Proteome of human THP-1 macrophages after LPS plus IFN-γ versus unstimulated controls

PMA-differentiated THP-1 macrophages were stimulated for 48 h with bacterial lipopolysaccharide (250 ng/ml) and interferon-γ (20 ng/ml), which drives a pro-inflammatory, classically activated state, or given PBS as the unstimulated (M0) control. Heavy and light SILAC labels were swapped between conditions across replicates, and mixed lysates were measured by LC-MS/MS.

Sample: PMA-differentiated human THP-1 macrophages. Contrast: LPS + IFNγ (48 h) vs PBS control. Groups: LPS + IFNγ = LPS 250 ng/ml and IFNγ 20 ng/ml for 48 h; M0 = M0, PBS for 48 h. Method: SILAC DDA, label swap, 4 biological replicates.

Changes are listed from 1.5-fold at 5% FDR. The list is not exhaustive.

Of 3104 proteins compared, 157 were higher and 31 lower in “LPS + IFNγ” than in “M0”.

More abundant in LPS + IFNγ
* IDO1 Indoleamine 2,3-dioxygenase 1 | 70x, 4/4 agree
* ISG20 Interferon-stimulated gene 20 kDa protein | 58x, 4/4 agree
* CALHM6 Calcium homeostasis modulator protein 6 | 53x, 4/4 agree
* GBP2 Guanylate-binding protein 2 | 47x, 4/4 agree
* GBP5 Guanylate-binding protein 5 | 45x, 4/4 agree
* MMP9 Matrix metalloproteinase-9 | 40x, 4/4 agree
* GBP1 Guanylate-binding protein 1 | 37x, 4/4 agree
* LAMP3 Lysosome-associated membrane glycoprotein 3 | 36x, 4/4 agree
* IFIH1 Interferon-induced helicase C domain-containing protein 1 | 36x, 4/4 agree
* CD40 Tumor necrosis factor receptor superfamily member 5 | 32x, 4/4 agree
* HLA-DRA/HLA-DQA2 HLA class II histocompatibility antigen, DR alpha chain | 32x, 4/4 agree
* CKB Creatine kinase B-type | 30x, 4/4 agree
* TRAF1 TNF receptor-associated factor 1 | 26x, 4/4 agree
* GBP4/GBP6 Guanylate-binding protein 4 | 25x, 4/4 agree
* IFIT2 Interferon-induced protein with tetratricopeptide repeats 2 | 24x, 4/4 agree
* ACOD1 Cis-aconitate decarboxylase | 23x, 4/4 agree
* ICAM1 Intercellular adhesion molecule 1 | 23x, 4/4 agree
* SLAMF7 SLAM family member 7 | 22x, 4/4 agree
* TNFAIP2 Tumor necrosis factor alpha-induced protein 2 | 22x, 4/4 agree
* WARS1 Tryptophan--tRNA ligase, cytoplasmic | 22x, 4/4 agree
* CD70 CD70 antigen | 20x, 4/4 agree
* CXCL10 C-X-C motif chemokine 10 | 20x, 4/4 agree
* CD274 Programmed cell death 1 ligand 1 | 19x, 4/4 agree
* OAS1 2'-5'-oligoadenylate synthase 1 | 19x, 4/4 agree
* MGLL Monoglyceride lipase | 16x, 4/4 agree
* C1QC Complement C1q subcomponent subunit C | 16x, 4/4 agree
* NCF1/NCF1B/NCF1C Neutrophil cytosol factor 1 | 16x, 4/4 agree
* RFTN1 Raftlin | 15x, 4/4 agree
* EBI3 Interleukin-27 subunit beta | 15x, 4/4 agree
* GBP7 Guanylate-binding protein 7 | 15x, 4/4 agree
* OASL 2'-5'-oligoadenylate synthase-like protein | 15x, 4/4 agree
* SOD2 Superoxide dismutase [Mn], mitochondrial | 15x, 4/4 agree
* NFKB2 Nuclear factor NF-kappa-B p100 subunit | 15x, 4/4 agree
* GIMAP8 GTPase IMAP family member 8 | 14x, 4/4 agree
* TAP1 Antigen peptide transporter 1 | 14x, 4/4 agree
* SQSTM1 Sequestosome-1 | 14x, 4/4 agree
* MX1 Interferon-induced GTP-binding protein Mx1 | 14x, 4/4 agree
* APOL2 Apolipoprotein L2 | 14x, 4/4 agree
* TLR8 Toll-like receptor 8 | 13x, 4/4 agree
* IFIT3 Interferon-induced protein with tetratricopeptide repeats 3 | 13x, 4/4 agree
* IFIT1/IFIT1B Antiviral innate immune response effector IFIT1 | 12x, 4/4 agree
* PALM2AKAP2 PALM2-AKAP2 fusion protein | 12x, 4/4 agree
* RSAD2 S-adenosylmethionine-dependent nucleotide dehydratase RSAD2 | 12x, 4/4 agree
* IL4I1 L-amino-acid oxidase | 12x, 4/4 agree
* STAT1 Signal transducer and activator of transcription 1-alpha/beta | 11x, 4/4 agree
* CD38 ADP-ribosyl cyclase/cyclic ADP-ribose hydrolase 1 | 11x, 4/4 agree
* MARCKSL1 MARCKS-related protein | 11x, 4/4 agree
* ISG15 Ubiquitin-like protein ISG15 | 11x, 4/4 agree
* STAT2 Signal transducer and activator of transcription 2 | 10x, 4/4 agree
* CD74 HLA class II histocompatibility antigen gamma chain | 9.6x, 4/4 agree
* OAS2 2'-5'-oligoadenylate synthase 2 | 9.3x, 4/4 agree
* PARP14 Protein mono-ADP-ribosyltransferase PARP14 | 9.1x, 4/4 agree
* GLUL Glutamine synthetase | 8.9x, 4/4 agree
* RNF213 E3 ubiquitin-protein ligase RNF213 | 8.9x, 4/4 agree
* CMPK2 UMP-CMP kinase 2, mitochondrial | 8.7x, 4/4 agree
* MX2 Interferon-induced GTP-binding protein Mx2 | 8.6x, 4/4 agree
* ZNFX1 NFX1-type zinc finger-containing protein 1 | 8.1x, 4/4 agree
* DDX60 Probable ATP-dependent RNA helicase DDX60 | 8.1x, 4/4 agree
* XRN1 5'-3' exoribonuclease 1 | 7.8x, 4/4 agree
* UBQLN2 Ubiquilin-2 | 7.8x, 4/4 agree
* USP11 Ubiquitin carboxyl-terminal hydrolase 11 | 7.8x, 4/4 agree
* TANK TRAF family member-associated NF-kappa-B activator | 7.8x, 4/4 agree
* NUB1 NEDD8 ultimate buster 1 | 7.5x, 4/4 agree
* PARP9 Protein mono-ADP-ribosyltransferase PARP9 | 7.3x, 4/4 agree
* DTX3L E3 ubiquitin-protein ligase DTX3L | 7.1x, 4/4 agree
* C2 Complement C2 | 6.9x, 4/4 agree
* OAS3 2'-5'-oligoadenylate synthase 3 | 6.9x, 4/4 agree
* TAP2/ABCB8 Antigen peptide transporter 2 | 6.8x, 4/4 agree
* TAPBP Tapasin | 6.8x, 4/4 agree
* PLSCR1 Phospholipid scramblase 1 | 6.8x, 4/4 agree
* PARP12 Protein mono-ADP-ribosyltransferase PARP12 | 6.8x, 4/4 agree
* CXCL9 C-X-C motif chemokine 9 | 6.7x, 4/4 agree
* SAMD9L Sterile alpha motif domain-containing protein 9-like | 6.6x, 4/4 agree
* TNS3/TNS2/TNS1 Tensin-3 | 6.4x, 4/4 agree
* RIGI Antiviral innate immune response receptor RIG-I | 6.3x, 4/4 agree
* HS2ST1 Heparan sulfate 2-O-sulfotransferase 1 | 6x, 4/4 agree
* RIMOC1 RAB7A-interacting MON1-CCZ1 complex subunit 1 | 5.8x, 4/4 agree
* TNFAIP8 Tumor necrosis factor alpha-induced protein 8 | 5.7x, 4/4 agree
* HMOX1 Heme oxygenase 1 | 5.4x, 4/4 agree
* CD44 CD44 antigen | 5.4x, 4/4 agree
* SAMD9 Sterile alpha motif domain-containing protein 9 | 5.3x, 4/4 agree
* GK/GK3 Glycerol kinase | 5.3x, 4/4 agree
* LCP2 Lymphocyte cytosolic protein 2 | 5.2x, 4/4 agree
* KYNU Kynureninase | 5.2x, 4/4 agree
* CMTR1 Cap-specific mRNA (nucleoside-2'-O-)-methyltransferase 1 | 5x, 4/4 agree
* REL Proto-oncogene c-Rel | 4.9x, 4/4 agree
* VCAM1 Vascular cell adhesion protein 1 | 4.8x, 4/4 agree
* NFKB1 Nuclear factor NF-kappa-B p105 subunit | 4.8x, 4/4 agree
* NINJ1 Ninjurin-1 | 4.8x, 4/4 agree
* PBXIP1 Pre-B-cell leukemia transcription factor-interacting protein 1 | 4.7x, 4/4 agree
* SGTB Small glutamine-rich tetratricopeptide repeat-containing protein beta | 4.7x, 4/4 agree
* HLA-B/HLA-E HLA class I histocompatibility antigen, B alpha chain | 4.6x, 4/4 agree
* RAB29 Ras-related protein Rab-7L1 | 4.6x, 4/4 agree
* DOCK4 Dedicator of cytokinesis protein 4 | 4.6x, 4/4 agree
* UBE2Z Ubiquitin-conjugating enzyme E2 Z | 4.5x, 4/4 agree
* GNA13/GNAZ Guanine nucleotide-binding protein subunit alpha-13 | 4.4x, 4/4 agree
* TXN Thioredoxin | 4.4x, 4/4 agree
* ADA Adenosine deaminase | 4.3x, 4/4 agree
* HLA-C HLA class I histocompatibility antigen, C alpha chain | 4.3x, 4/4 agree
* TYMP Thymidine phosphorylase | 4.2x, 4/4 agree
* WBP2 WW domain-binding protein 2 | 4.2x, 4/4 agree
* NAMPT Nicotinamide phosphoribosyltransferase | 4.1x, 4/4 agree
* ASAP1 Arf-GAP with SH3 domain, ANK repeat and PH domain-containing protein 1 | 4x, 4/4 agree
* HLA-A/HLA-G HLA class I histocompatibility antigen, A alpha chain | 3.9x, 4/4 agree
* CASP4/CASP5/CASP12 Caspase-4 | 3.8x, 4/4 agree
* ETV6 Transcription factor ETV6 | 3.8x, 4/4 agree
* B2M Beta-2-microglobulin | 3.7x, 4/4 agree
* IFI35 Interferon-induced 35 kDa protein | 3.6x, 4/4 agree
* NIBAN1 Protein Niban 1 | 3.5x, 4/4 agree
* ABRAXAS2 BRISC complex subunit Abraxas 2 | 3.5x, 4/4 agree
* CUL1 Cullin-1 | 3.5x, 4/4 agree
* LSP1 Lymphocyte-specific protein 1 | 3.5x, 4/4 agree
* RDX Radixin | 3.3x, 4/4 agree
* ADGRE5/ADGRE2 Adhesion G protein-coupled receptor E5 | 3.3x, 4/4 agree
* MYO1G Unconventional myosin-Ig | 3.3x, 4/4 agree
* MEFV Pyrin | 3.2x, 4/4 agree
* KLHL38 Kelch-like protein 38 | 3.2x, 4/4 agree
* ACSL1/ACSL6 Long-chain-fatty-acid--CoA ligase 1 | 3.2x, 4/4 agree
* LYN Tyrosine-protein kinase Lyn | 3.2x, 4/4 agree
* EIF2AK2 Interferon-induced, double-stranded RNA-activated protein kinase | 3.1x, 4/4 agree
* PLEK Pleckstrin | 3x, 4/4 agree
* IFI16 Gamma-interferon-inducible protein 16 | 3x, 4/4 agree
* PPP1R12A Protein phosphatase 1 regulatory subunit 12A | 3x, 4/4 agree
* SGK3 Serine/threonine-protein kinase Sgk3 | 3x, 4/4 agree
* EHD1 EH domain-containing protein 1 | 2.9x, 4/4 agree
* LAP3 Cytosol aminopeptidase | 2.8x, 4/4 agree
* NMI N-myc-interactor | 2.8x, 4/4 agree
* PANX1 Pannexin-1 | 2.8x, 4/4 agree
* PTPN1 Tyrosine-protein phosphatase non-receptor type 1 | 2.7x, 4/4 agree
* LGALS3 Galectin-3 | 2.7x, 4/4 agree
* MVP Major vault protein | 2.6x, 4/4 agree
* WDFY1 WD repeat and FYVE domain-containing protein 1 | 2.5x, 4/4 agree
* NAPA/NAPB Alpha-soluble NSF attachment protein | 2.4x, 4/4 agree
* GTPBP1 GTP-binding protein 1 | 2.4x, 4/4 agree
* ZC3HAV1 Zinc finger CCCH-type antiviral protein 1 | 2.4x, 4/4 agree
* PEA15 Astrocytic phosphoprotein PEA-15 | 2.4x, 4/4 agree
* BAZ1A Bromodomain adjacent to zinc finger domain protein 1A | 2.4x, 4/4 agree
* CKAP4 Cytoskeleton-associated protein 4 | 2.3x, 4/4 agree
* AMPD3/AMPD1 AMP deaminase 3 | 2.3x, 4/4 agree
* ABHD12 Lysophosphatidylserine lipase ABHD12 | 2.3x, 4/4 agree
* PHIP PH-interacting protein | 2.2x, 4/4 agree
* TRIM25 E3 ubiquitin/ISG15 ligase TRIM25 | 2.2x, 4/4 agree
* CTSL/CTSL3P/CTSK/… Procathepsin L | 2.2x, 4/4 agree
* USP15 Ubiquitin carboxyl-terminal hydrolase 15 | 2.1x, 4/4 agree
* ACSL4 Long-chain-fatty-acid--CoA ligase 4 | 2.1x, 4/4 agree
* BLVRA Biliverdin reductase A | 2.1x, 4/4 agree
* MYO1E Unconventional myosin-Ie | 2.1x, 4/4 agree
* GPD2 Glycerol-3-phosphate dehydrogenase, mitochondrial | 2x, 4/4 agree
* STAT3 Signal transducer and activator of transcription 3 | 2x, 4/4 agree
* ATOX1 Copper transport protein ATOX1 | 2x, 4/4 agree
* EIF2S2 Eukaryotic translation initiation factor 2 subunit 2 | 1.9x, 4/4 agree
* PSME2 Proteasome activator complex subunit 2 | 1.9x, 4/4 agree
* PPA1 Inorganic pyrophosphatase | 1.8x, 4/4 agree
* DNAJA1 DnaJ homolog subfamily A member 1 | 1.8x, 4/4 agree
* GMIP GEM-interacting protein | 1.7x, 4/4 agree
* ATP6V1A V-type proton ATPase catalytic subunit A | 1.7x, 4/4 agree
* STK26 Serine/threonine-protein kinase 26 | 1.6x, 4/4 agree

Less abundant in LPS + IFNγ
* TREM2 Triggering receptor expressed on myeloid cells 2 | 24x, 4/4 agree
* MRC2 C-type mannose receptor 2 | 10x, 4/4 agree
* LRP1 Prolow-density lipoprotein receptor-related protein 1 | 10x, 4/4 agree
* LIPA Lysosomal acid lipase/cholesteryl ester hydrolase | 9.8x, 4/4 agree
* ST14 Suppressor of tumorigenicity 14 protein | 9x, 4/4 agree
* AGT Angiotensinogen | 7.7x, 4/4 agree
* KPNA2 Importin subunit alpha-1 | 7x, 4/4 agree
* SDF4 45 kDa calcium-binding protein | 5.6x, 4/4 agree
* CSF1R Macrophage colony-stimulating factor 1 receptor | 5.2x, 4/4 agree
* SNAP29 Synaptosomal-associated protein 29 | 5.2x, 4/4 agree
* CD14 Monocyte differentiation antigen CD14 | 4.9x, 4/4 agree
* RNASET2 Ribonuclease T2 | 4.8x, 4/4 agree
* APLP2 Amyloid beta precursor like protein 2 | 4.6x, 4/4 agree
* FUCA1 Tissue alpha-L-fucosidase | 4.2x, 4/4 agree
* CYP51A1 Lanosterol 14-alpha demethylase | 3.9x, 4/4 agree
* FCGRT IgG receptor FcRn large subunit p51 | 3.9x, 4/4 agree
* IRF2BP2/IRF2BPL Interferon regulatory factor 2-binding protein 2 | 3.6x, 4/4 agree
* UBTF Nucleolar transcription factor 1 | 2.8x, 4/4 agree
* GGA2 ADP-ribosylation factor-binding protein GGA2 | 2.8x, 4/4 agree
* PCM1 Pericentriolar material 1 protein | 2.8x, 4/4 agree
* CD36 Platelet glycoprotein 4 | 2.7x, 4/4 agree
* PPT1 Palmitoyl-protein thioesterase 1 | 2.7x, 4/4 agree
* MSR1 Macrophage scavenger receptor types I and II | 2.6x, 4/4 agree
* CPVL Probable serine carboxypeptidase CPVL | 2.6x, 4/4 agree
* SNX18 Sorting nexin-18 | 2.4x, 4/4 agree
* HEXB Beta-hexosaminidase subunit beta | 2.3x, 4/4 agree
* NISCH Nischarin | 2.3x, 4/4 agree
* GPNMB Transmembrane glycoprotein NMB | 2.2x, 4/4 agree
* PYCR2 Pyrroline-5-carboxylate reductase 2 | 2.2x, 4/4 agree
* RPS6KA1 Ribosomal protein S6 kinase alpha-1 | 2.2x, 4/4 agree
* ACP3 Prostatic acid phosphatase | 2.1x, 4/4 agree

Interferon-γ-inducible proteins such as IDO1, WARS1, the guanylate-binding proteins, HLA-DRA and PD-L1 (CD274) rise sharply, together with NF-κB targets like TRAF1, ICAM1, CD40 and ACOD1. Proteins typical of resting, scavenging macrophages fall, including TREM2, CD14, CSF1R, MSR1, CD36 and lysosomal acid lipase. This is a leukaemia-derived cell line model, so responses may differ from primary macrophages.